# PPME1 Protein phosphatase methylesterase 1 in Chlorocebus sabaeus [A0A0D9QVJ3]

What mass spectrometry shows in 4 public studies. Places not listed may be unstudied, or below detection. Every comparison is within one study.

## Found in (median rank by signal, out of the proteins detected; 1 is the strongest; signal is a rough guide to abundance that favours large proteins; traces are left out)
Vero E6 cells; no. 1400 of 5100 (2 studies, 440 to 2400)
Vero E6 cells (Chlorocebus sabaeus with Severe acute respiratory syndrome coronavirus 2); no. 1900 of 4400 (3 studies, 470 to 2100)
COS-7 cells; no. 3400 of 7900 (1 study)